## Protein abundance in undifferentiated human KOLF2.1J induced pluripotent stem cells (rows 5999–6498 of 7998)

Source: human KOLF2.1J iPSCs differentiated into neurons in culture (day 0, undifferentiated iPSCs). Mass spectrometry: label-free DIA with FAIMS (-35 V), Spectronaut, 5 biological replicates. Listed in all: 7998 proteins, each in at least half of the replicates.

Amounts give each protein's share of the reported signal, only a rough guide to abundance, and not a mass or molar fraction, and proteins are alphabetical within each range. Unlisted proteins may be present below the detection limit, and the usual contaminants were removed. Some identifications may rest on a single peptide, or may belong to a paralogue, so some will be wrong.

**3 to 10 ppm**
gene	name
ABCB6	ATP-binding cassette sub-family B member 6
ABCD1	ATP-binding cassette sub-family D member 1
ACSL1	Long-chain-fatty-acid--CoA ligase 1
ACTMAP	Actin maturation protease
ADAMTS19	A disintegrin and metalloproteinase with thrombospondin motifs 19
ADARB1	Double-stranded RNA-specific editase 1
ADCY6	Adenylate cyclase type 6
AEBP2	Zinc finger protein AEBP2
AGPAT3	1-acyl-sn-glycerol-3-phosphate acyltransferase gamma
AKTIP	AKT-interacting protein
ALDH5A1	Succinate-semialdehyde dehydrogenase, mitochondrial
ALG13	UDP-N-acetylglucosamine transferase subunit ALG13
AMBRA1	Activating molecule in BECN1-regulated autophagy protein 1
AMZ2	Archaemetzincin-2
ANGEL2	Protein angel homolog 2
ANGPTL2	Angiopoietin-related protein 2
ANK1	Ankyrin-1
ANKRD27	Ankyrin repeat domain-containing protein 27
ANKRD46	Ankyrin repeat domain-containing protein 46
ANTXR2	Anthrax toxin receptor 2
ARB2A	Cotranscriptional regulator ARB2A
ARC	Activity-regulated cytoskeleton-associated protein
ARFRP1	ADP-ribosylation factor-related protein 1
ARHGEF5	Rho guanine nucleotide exchange factor 5
ARL15	ADP-ribosylation factor-like protein 15
ARMC5	Armadillo repeat-containing protein 5
ARSA	Arylsulfatase A
AS3MT	Arsenite methyltransferase
ASRGL1	Isoaspartyl peptidase/L-asparaginase
ATL1	Atlastin-1
ATP5PF	ATP synthase peripheral stalk subunit F6, mitochondrial
ATP6V1G2	V-type proton ATPase subunit G 2
ATRIP	ATR-interacting protein
BACC1	BPTF-associated chromatin complex component 1
BCLAF3	BCLAF1 and THRAP3 family member 3
BET1L	BET1-like protein
BICD2	Protein bicaudal D homolog 2
BIRC5	Baculoviral IAP repeat-containing protein 5
BRCA1	Breast cancer type 1 susceptibility protein
BRCA2	Breast cancer type 2 susceptibility protein
BRD9	Bromodomain-containing protein 9
BRK1	Protein BRICK1
BRPF1	Peregrin
BSDC1	BSD domain-containing protein 1
BTD	Biotinidase
C11orf68	UPF0696 protein C11orf68
C2CD4C	C2 calcium-dependent domain-containing protein 4C
C2CD5	C2 domain-containing protein 5
C7orf25	UPF0415 protein C7orf25
CABIN1	Calcineurin-binding protein cabin-1
CACHD1	VWFA and cache domain-containing protein 1
CACNG8	Voltage-dependent calcium channel gamma-8 subunit
CAMK2G	Calcium/calmodulin-dependent protein kinase type II subunit gamma
CAMK4	Calcium/calmodulin-dependent protein kinase type IV
CANT1	Soluble calcium-activated nucleotidase 1
CASP2	Caspase-2
CBLB	E3 ubiquitin-protein ligase CBL-B
CCDC14	Coiled-coil domain-containing protein 14
CCDC93	Coiled-coil domain-containing protein 93
CCNL1	Cyclin-L1
CCNT2	Cyclin-T2
CDC42BPA	Serine/threonine-protein kinase MRCK alpha
CDC42EP3	Cdc42 effector protein 3
CDK10	Cyclin-dependent kinase 10
CDR2L	Cerebellar degeneration-related protein 2-like
CENPI	Centromere protein I
CEP135	Centrosomal protein of 135 kDa
CEP350	Centrosome-associated protein 350
CEP44	Centrosomal protein of 44 kDa
CEP55	Centrosomal protein of 55 kDa
CEP68	Centrosomal protein of 68 kDa
CGAS	Cyclic GMP-AMP synthase
CHMP2B	Charged multivesicular body protein 2b
CHMP4A	Charged multivesicular body protein 4a
CKAP2L	Cytoskeleton-associated protein 2-like
CLCN7	H(+)/Cl(-) exchange transporter 7
CLYBL	Citramalyl-CoA lyase, mitochondrial
CNNM2	Metal transporter CNNM2
CNTNAP1	Contactin-associated protein 1
COPS7A	COP9 signalosome complex subunit 7a
COX7A2L	Cytochrome c oxidase subunit 7A2-like, mitochondrial
CRYBG1	Beta/gamma crystallin domain-containing protein 1
CSTB	Cystatin-B
CTBP1	C-terminal-binding protein 1
CTNNA2	Catenin alpha-2
CTSH	Pro-cathepsin H
DAAM1	Disheveled-associated activator of morphogenesis 1
DAPK3	Death-associated protein kinase 3
DAXX	Death domain-associated protein 6
DCAF16	DDB1- and CUL4-associated factor 16
DCAF5	DDB1- and CUL4-associated factor 5
DCTPP1	dCTP pyrophosphatase 1
DDHD1	Phospholipase DDHD1
DENND2B	DENN domain-containing protein 2B
DGKZ	Diacylglycerol kinase zeta
DHRSX	Polyprenol dehydrogenase
DIABLO	Diablo IAP-binding mitochondrial protein
DIP2A	Disco-interacting protein 2 homolog A
DIP2C	Disco-interacting protein 2 homolog C
DIS3L	DIS3-like exonuclease 1
DIXDC1	Dixin
DOCK9	Dedicator of cytokinesis protein 9
DSE	Dermatan-sulfate epimerase
DTWD1	tRNA-uridine aminocarboxypropyltransferase 1
DYNC2I1	Cytoplasmic dynein 2 intermediate chain 1
EFR3A	Protein EFR3 homolog A
EGFR	Epidermal growth factor receptor
ELMO3	Engulfment and cell motility protein 3
EPB41L1	Band 4.1-like protein 1
EPC1	Enhancer of polycomb homolog 1
EPS8	Epidermal growth factor receptor kinase substrate 8
ERBIN	Erbin
ERCC4	DNA repair endonuclease XPF
ERI3	ERI1 exoribonuclease 3
EVI5L	EVI5-like protein
FAM110C	Protein FAM110C
FAM120C	Constitutive coactivator of PPAR-gamma-like protein 2
FAM133B	Protein FAM133B
FAM177A1	Protein FAM177A1
FAM3A	Protein FAM3A
FAM83G	Protein FAM83G
FAM83H	Protein FAM83H
FANCA	Fanconi anemia group A protein
FCHO2	F-BAR domain only protein 2
FGD1	FYVE, RhoGEF and PH domain-containing protein 1
FHIP2A	FHF complex subunit HOOK interacting protein 2A
FLYWCH2	FLYWCH family member 2
FOCAD	Focadhesin
FOXD3	Forkhead box protein D3
FOXN3	Forkhead box protein N3
FRMD4A	FERM domain-containing protein 4A
FUCA1	Tissue alpha-L-fucosidase
FUNDC1	FUN14 domain-containing protein 1
FYCO1	FYVE and coiled-coil domain-containing protein 1
FZD6	Frizzled-6
G2E3	G2/M phase-specific E3 ubiquitin-protein ligase
GAB1	GRB2-associated-binding protein 1
GABPB1	GA-binding protein subunit beta-1
GABRA3	Gamma-aminobutyric acid receptor subunit alpha-3
GDPD1	Lysophospholipase D GDPD1
GEN1	Flap endonuclease GEN homolog 1
GINS3	DNA replication complex GINS protein PSF3
GLCCI1	Glucocorticoid-induced transcript 1 protein
GLI3	Transcriptional activator GLI3
GLRX	Glutaredoxin-1
GLT8D1	Glycosyltransferase 8 domain-containing protein 1
GNB1L	Guanine nucleotide-binding protein subunit beta-like protein 1
GNB5	Guanine nucleotide-binding protein subunit beta-5
GNG4	Guanine nucleotide-binding protein G(I)/G(S)/G(O) subunit gamma-4
GPR180	Integral membrane protein GPR180
GPRC5C	G-protein coupled receptor family C group 5 member C
GPRIN1	G protein-regulated inducer of neurite outgrowth 1
GRAMD4	GRAM domain-containing protein 4
GSDME	Gasdermin-E
GSTK1	Glutathione S-transferase kappa 1
GTF2IRD1	General transcription factor II-I repeat domain-containing protein 1
GUSB	Beta-glucuronidase
HELZ2	3'-5' exoribonuclease HELZ2
HEPH	Hephaestin
HERC5	E3 ISG15--protein ligase HERC5
HLA-B	HLA class I histocompatibility antigen, B alpha chain
HLCS	Biotin--protein ligase
HSPA12A	Heat shock 70 kDa protein 12A
HTATIP2	Protein HTATIP2
ICE1	Little elongation complex subunit 1
IDH3G	Isocitrate dehydrogenase [NAD] subunit gamma, mitochondrial
IFRD2	Interferon-related developmental regulator 2
INAVA	Innate immunity activator protein
INO80	Chromatin-remodeling ATPase INO80
INPP5A	Inositol polyphosphate-5-phosphatase A
INSR	Insulin receptor
INTS8	Integrator complex subunit 8
IQCB1	IQ calmodulin-binding motif-containing protein 1
IRAK1	Interleukin-1 receptor-associated kinase 1
ISCA2	Iron-sulfur cluster assembly 2 homolog, mitochondrial
ITGA3	Integrin alpha-3
ITPR1	Inositol 1,4,5-trisphosphate-gated calcium channel ITPR1
JMJD7	Bifunctional peptidase and (3S)-lysyl hydroxylase JMJD7
KBTBD2	Kelch repeat and BTB domain-containing protein 2
KBTBD8	Kelch repeat and BTB domain-containing protein 8
KCTD10	BTB/POZ domain-containing adapter for CUL3-mediated RhoA degradation protein 3
KDM1B	Lysine-specific histone demethylase 2
KIAA1958	Uncharacterized protein KIAA1958
KIF13A	Kinesin-like protein KIF13A
KIF17	Kinesin-like protein KIF17
KIF21B	Kinesin-like protein KIF21B
KIF3A	Kinesin-like protein KIF3A
L3HYPDH	Trans-3-hydroxy-L-proline dehydratase
LIPE	Hormone-sensitive lipase
LMF1	Lipase maturation factor 1
LMF2	Lipase maturation factor 2
LMO7	LIM domain 7
LMTK2	Serine/threonine-protein kinase LMTK2
LPAR2	Lysophosphatidic acid receptor 2
LRP8	Low-density lipoprotein receptor-related protein 8
LYSMD1	LysM and putative peptidoglycan-binding domain-containing protein 1
MACO1	Macoilin
MANEA	Glycoprotein endo-alpha-1,2-mannosidase
MAP3K1	Mitogen-activated protein kinase kinase kinase 1
MAP4K3	Mitogen-activated protein kinase kinase kinase kinase 3
MAPK4	Mitogen-activated protein kinase 4
MAPK6	Mitogen-activated protein kinase 6
MAPRE3	Microtubule-associated protein RP/EB family member 3
MBD4	Methyl-CpG-binding domain protein 4
MBTPS2	Membrane-bound transcription factor site-2 protease
MCL1	Induced myeloid leukemia cell differentiation protein Mcl-1
MED13	Mediator of RNA polymerase II transcription subunit 13
MEGF8	Multiple epidermal growth factor-like domains protein 8
MELK	Maternal embryonic leucine zipper kinase
MEST	Mesoderm-specific transcript homolog protein
METTL17	Ribosome assembly protein METTL17, mitochondrial
MFSD14A	Hippocampus abundant transcript 1 protein
MGAT4B	Alpha-1,3-mannosyl-glycoprotein 4-beta-N-acetylglucosaminyltransferase B
MIB1	E3 ubiquitin-protein ligase MIB1
MINDY1	Ubiquitin carboxyl-terminal hydrolase MINDY-1
MKNK2	MAP kinase-interacting serine/threonine-protein kinase 2
MLLT11	Protein AF1q
MMP2	72 kDa type IV collagenase
MOCS2	Molybdopterin synthase catalytic subunit
MPP2	MAGUK p55 subfamily member 2
MRPL10	Large ribosomal subunit protein uL10m
MSANTD2	Myb/SANT-like DNA-binding domain-containing protein 2
MTCL1	Microtubule cross-linking factor 1
MTERF4	Transcription termination factor 4, mitochondrial
MTHFR	Methylenetetrahydrofolate reductase (NADPH)
MTIF3	Translation initiation factor IF-3, mitochondrial
MTSS2	Protein MTSS 2
MTX2	Metaxin-2
MYL9	Myosin regulatory light polypeptide 9
MYO9A	Unconventional myosin-IXa
NAGLU	Alpha-N-acetylglucosaminidase
NAP1L5	Nucleosome assembly protein 1-like 5
NAPG	Gamma-soluble NSF attachment protein
NAT1	Arylamine N-acetyltransferase 1
NATD1	Protein NATD1
NCOA3	Nuclear receptor coactivator 3
NDUFA5	NADH dehydrogenase [ubiquinone] 1 alpha subcomplex subunit 5
NDUFA8	NADH dehydrogenase [ubiquinone] 1 alpha subcomplex subunit 8
NEIL3	Endonuclease 8-like 3
NEK1	Serine/threonine-protein kinase Nek1
NET1	Neuroepithelial cell-transforming gene 1 protein
NFATC3	Nuclear factor of activated T-cells, cytoplasmic 3
NHSL2	NHS-like protein 2
NIBAN1	Protein Niban 1
NMT2	Glycylpeptide N-tetradecanoyltransferase 2
NOL12	Nucleolar protein 12
NOTCH1	Neurogenic locus notch homolog protein 1
NPAT	Protein NPAT
NPR2	Atrial natriuretic peptide receptor 2
NSD3	Histone-lysine N-methyltransferase NSD3
NSMAF	Protein FAN
NXT1	NTF2-related export protein 1
OCIAD2	OCIA domain-containing protein 2
OGG1	N-glycosylase/DNA lyase
OSTF1	Osteoclast-stimulating factor 1
P4HTM	Transmembrane prolyl 4-hydroxylase
PAN2	PAN2-PAN3 deadenylation complex catalytic subunit PAN2
PARP14	Protein mono-ADP-ribosyltransferase PARP14
PARP4	Protein mono-ADP-ribosyltransferase PARP4
PARVB	Beta-parvin
PCDH7	Protocadherin-7
PCDHA4	Protocadherin alpha-4
PCDHB5	Protocadherin beta-5
PCDHGA11/PCDHGA10	Protocadherin gamma-A11
PCID2	PCI domain-containing protein 2
PDP1	[Pyruvate dehydrogenase [acetyl-transferring]]-phosphatase 1, mitochondrial
PDSS2	All trans-polyprenyl-diphosphate synthase PDSS2
PDZD11	PDZ domain-containing protein 11
PDZD8	PDZ domain-containing protein 8
PDZRN3	E3 ubiquitin-protein ligase PDZRN3
PEF1	Peflin
PEX11B	Peroxisomal membrane protein 11B
PEX6	Peroxisomal ATPase PEX6
PFDN1	Prefoldin subunit 1
PFKFB4	6-phosphofructo-2-kinase/fructose-2,6-bisphosphatase 4
PGAP2	Acyltransferase PGAP2
PHF13	PHD finger protein 13
PHF20	PHD finger protein 20
PHF20L1	PHD finger protein 20-like protein 1
PHPT1	14 kDa phosphohistidine phosphatase
PI4KB	Phosphatidylinositol 4-kinase beta
PIK3C2B	Phosphatidylinositol 4-phosphate 3-kinase C2 domain-containing subunit beta
PKDCC	Extracellular tyrosine-protein kinase PKDCC
PLCD3	1-phosphatidylinositol 4,5-bisphosphate phosphodiesterase delta-3
PLEKHA1	Pleckstrin homology domain-containing family A member 1
PLPPR3	Phospholipid phosphatase-related protein type 3
PMM1	Phosphomannomutase 1
POC1A	POC1 centriolar protein homolog A
POC5	Centrosomal protein POC5
POLE2	DNA polymerase epsilon subunit 2
POLQ	DNA polymerase theta
POLR1D	DNA-directed RNA polymerases I and III subunit RPAC2
PPFIBP2	Liprin-beta-2
PPL	Periplakin
PPP1R37	Protein phosphatase 1 regulatory subunit 37
PPP6R2	Protein phosphatase 6 regulatory subunit 2
PRKAA2	5'-AMP-activated protein kinase catalytic subunit alpha-2
PRKCA	Protein kinase C alpha type
PRR14	Proline-rich protein 14
PRUNE2	Protein prune homolog 2
PTAR1	Protein prenyltransferase alpha subunit repeat-containing protein 1
PTMS	Parathymosin
PTPN14	Tyrosine-protein phosphatase non-receptor type 14
PTPRS	Receptor-type tyrosine-protein phosphatase S
PUSL1	tRNA pseudouridine synthase-like 1
PXK	PX domain-containing protein kinase-like protein
PXYLP1	2-phosphoxylose phosphatase 1
PYGM	Glycogen phosphorylase, muscle form
R3HDM1	R3H domain-containing protein 1
R3HDM2	R3H domain-containing protein 2
RAB30	Ras-related protein Rab-30
RAB4B	Ras-related protein Rab-4B
RAB9B	Ras-related protein Rab-9B
RAC2	Ras-related C3 botulinum toxin substrate 2
RALGPS2	Ras-specific guanine nucleotide-releasing factor RalGPS2
RAP2A	Ras-related protein Rap-2a
RAPH1	Ras-associated and pleckstrin homology domains-containing protein 1
RASGRP2	RAS guanyl-releasing protein 2
RB1CC1	RB1-inducible coiled-coil protein 1
RBSN	Rabenosyn-5
RCCD1	RCC1 domain-containing protein 1
REPS2	RalBP1-associated Eps domain-containing protein 2
REST	RE1-silencing transcription factor
REXO1	RNA exonuclease 1 homolog
RFLNB	Refilin-B
RGS3	Regulator of G-protein signaling 3
RIC1	Guanine nucleotide exchange factor subunit RIC1
RIMS3	Regulating synaptic membrane exocytosis protein 3
RMND1	Required for meiotic nuclear division protein 1 homolog
RNF14	E3 ubiquitin-protein ligase RNF14
RNF146	E3 ubiquitin-protein ligase RNF146
RNF168	E3 ubiquitin-protein ligase RNF168
RNF169	E3 ubiquitin-protein ligase RNF169
RPP25	Ribonuclease P protein subunit p25
RRN3P2/RRN3	Putative RRN3-like protein RRN3P2
RTKN2	Rhotekin-2
RTN3	Reticulon-3
RTN4R	Reticulon-4 receptor
RUSF1	RUS family member 1
SAMD15	Sterile alpha motif domain-containing protein 15
SATB1	DNA-binding protein SATB1
SBK1	Serine/threonine-protein kinase SBK1
SCAP	Sterol regulatory element-binding protein cleavage-activating protein
SCRN2	Secernin-2
SDHAF3	Succinate dehydrogenase assembly factor 3, mitochondrial
SELENOO	Protein adenylyltransferase SelO, mitochondrial
SEMA4B	Semaphorin-4B
SEMA5B	Semaphorin-5B
SESN2	Sestrin-2
SETD5	Histone-lysine N-methyltransferase SETD5
SETD9	SET domain-containing protein 9
SEZ6L2	Seizure 6-like protein 2
SGTB	Small glutamine-rich tetratricopeptide repeat-containing protein beta
SH2B2	SH2B adapter protein 2
SH2D3A	SH2 domain-containing protein 3A
SH2D4A	SH2 domain-containing protein 4A
SH2D5	SH2 domain-containing protein 5
SH3BP5L	SH3 domain-binding protein 5-like
SHFL	Shiftless antiviral inhibitor of ribosomal frameshifting protein
SIMC1	SUMO-interacting motif-containing protein 1
SIPA1L2	Signal-induced proliferation-associated 1-like protein 2
SIPA1L3	Signal-induced proliferation-associated 1-like protein 3
SKI	Ski oncogene
SKIL	Ski-like protein
SLC19A2	Thiamine transporter 1
SLC20A2	Sodium-dependent phosphate transporter 2
SLC26A6	Solute carrier family 26 member 6
SLC2A10	Solute carrier family 2, facilitated glucose transporter member 10
SLC33A1	Acetyl-coenzyme A transporter 1
SLC44A3	Choline transporter-like protein 3
SLC46A1	Proton-coupled folate transporter
SLF1	SMC5-SMC6 complex localization factor protein 1
SLIT3	Slit homolog 3 protein
SLX4	Structure-specific endonuclease subunit SLX4
SMCR8	Guanine nucleotide exchange protein SMCR8
SNRNP35	U11/U12 small nuclear ribonucleoprotein 35 kDa protein
SNTB1	Beta-1-syntrophin
SNX14	Sorting nexin-14
SOS1	Son of sevenless homolog 1
SOX9	Transcription factor SOX-9
SP3	Transcription factor Sp3
SP4	Transcription factor Sp4
SPATA2L	Spermatogenesis-associated protein 2-like protein
SPHK2	sphingosine kinase
SPPL2B	Signal peptide peptidase-like 2B
SPPL3	Signal peptide peptidase-like 3
SPRY4	Protein sprouty homolog 4
SRR	Serine racemase
SSH3	Protein phosphatase Slingshot homolog 3
SSX2IP	Afadin- and alpha-actinin-binding protein
ST14	Suppressor of tumorigenicity 14 protein
ST3GAL3	ST3 beta-galactoside alpha-2,3-sialyltransferase 3
ST7	Suppression of tumorigenicity 7
STAM2	Signal transducing adapter molecule 2
STARD3NL	STARD3 N-terminal-like protein
STEEP1	STING ER exit protein
STK32C	Serine/threonine-protein kinase 32C
STOX2	Storkhead-box protein 2
STRADA	STE20-related kinase adapter protein alpha
STX10	Syntaxin-10
SUSD2	Sushi domain-containing protein 2
SUV39H2	Histone-lysine N-methyltransferase SUV39H2
SYN1	Synapsin-1
SYN2	Synapsin-2
SYT6	Synaptotagmin-6
SZT2	KICSTOR complex protein SZT2
TAF1	Transcription initiation factor TFIID subunit 1
TAF12	Transcription initiation factor TFIID subunit 12
TAF1D	TATA box-binding protein-associated factor RNA polymerase I subunit D
TAF7	Transcription initiation factor TFIID subunit 7
TAF8	Transcription initiation factor TFIID subunit 8
TBC1D20	TBC1 domain family member 20
TBC1D24	TBC1 domain family member 24
TEPSIN	AP-4 complex accessory subunit Tepsin
TEX264	Testis-expressed protein 264
TFPT	TCF3 fusion partner
TGFB1I1	Transforming growth factor beta-1-induced transcript 1 protein
TGFBR1	TGF-beta receptor type-1
TGIF2	Homeobox protein TGIF2
THAP9	DNA transposase THAP9
THUMPD2	U6 snRNA (guanine-N(2))-methyltransferase THUMPD2
TMCC1	Transmembrane and coiled-coil domains protein 1
TMED4	Transmembrane emp24 domain-containing protein 4
TMEM120B	Transmembrane protein 120B
TMEM222	Transmembrane protein 222
TMEM231	Transmembrane protein 231
TMEM256	Transmembrane protein 256
TMEM68	DGAT1/2-independent enzyme synthesizing storage lipids
TMTC2	Protein O-mannosyl-transferase TMTC2
TNFRSF8	Tumor necrosis factor receptor superfamily member 8
TNKS	Poly [ADP-ribose] polymerase tankyrase-1
TOR4A	Torsin-4A
TP53I11	Tumor protein p53-inducible protein 11
TPBG	Trophoblast glycoprotein
TPST1	Protein-tyrosine sulfotransferase 1
TRAF6	TNF receptor-associated factor 6
TRDMT1	tRNA (cytosine(38)-C(5))-methyltransferase
TRERF1	Transcriptional-regulating factor 1
TRPM7	Transient receptor potential cation channel subfamily M member 7
TSKU	Tsukushi
TTC33	Tetratricopeptide repeat protein 33
TTC9	Tetratricopeptide repeat protein 9A
TUSC3	Dolichyl-diphosphooligosaccharide--protein glycosyltransferase subunit TUSC3
TXNDC16	Thioredoxin domain-containing protein 16
UBL4A	Ubiquitin-like protein 4A
UBN1	Ubinuclein-1
UBTD1	Ubiquitin domain-containing protein 1
UEVLD	Ubiquitin-conjugating enzyme E2 variant 3
UGT3A2	UDP-glucuronosyltransferase 3A2
UNC13B	Unc-13 homolog B
UNC5D	Netrin receptor UNC5D
URGCP	Up-regulator of cell proliferation
USF2	Upstream stimulatory factor 2
USP1	Ubiquitin carboxyl-terminal hydrolase 1
USP3	Ubiquitin carboxyl-terminal hydrolase 3
USP46	Ubiquitin carboxyl-terminal hydrolase 46
USP6NL	USP6 N-terminal-like protein
VAMP7	Vesicle-associated membrane protein 7
VMA12	Vacuolar ATPase assembly protein VMA12
VPS13B	Intermembrane lipid transfer protein VPS13B
VPS13D	Intermembrane lipid transfer protein VPS13D
VPS37A	Vacuolar protein sorting-associated protein 37A
VRK3	Serine/threonine-protein kinase VRK3
WBP2	WW domain binding protein 2
WDR20	WD repeat-containing protein 20
WDR76	WD repeat-containing protein 76
WIPF1	WAS/WASL-interacting protein family member 1
WIPI2	WD repeat domain phosphoinositide-interacting protein 2
XRN1	5'-3' exoribonuclease 1
ZBTB39	Zinc finger and BTB domain-containing protein 39
ZBTB43	Zinc finger and BTB domain-containing protein 43
ZBTB48	Zinc finger and BTB domain-containing protein 48
ZCCHC4	rRNA N(6)-adenosine-methyltransferase ZCCHC4
ZDHHC13	Palmitoyltransferase ZDHHC13
ZDHHC17	Palmitoyltransferase ZDHHC17
ZDHHC20	Palmitoyltransferase ZDHHC20
ZFHX2	Zinc finger homeobox protein 2
ZFY/ZFX	Zinc finger Y-chromosomal protein
ZMYM1	Zinc finger MYM-type protein 1
ZNF174	Zinc finger protein 174
ZNF184	Zinc finger protein 184
ZNF202	Zinc finger protein 202
ZNF205	Transcriptional repressor RHIT
ZNF24	Zinc finger protein 24
ZNF264	Zinc finger protein 264
ZNF267	Zinc finger protein 267
ZNF282	Zinc finger protein 282
ZNF286A	Zinc finger protein 286A
ZNF3	Zinc finger protein 3
ZNF385A	Zinc finger protein 385A
ZNF451	E3 SUMO-protein ligase ZNF451
ZNF518A	Zinc finger protein 518A
ZNF592	Zinc finger protein 592
ZNF646	Zinc finger protein 646
ZNF707	Zinc finger protein 707
ZNF776	Zinc finger protein 776
ZNF850	Zinc finger protein 850
ZSCAN29	Zinc finger and SCAN domain-containing protein 29
ZSWIM8	Zinc finger SWIM domain-containing protein 8
ZXDC	Zinc finger protein ZXDC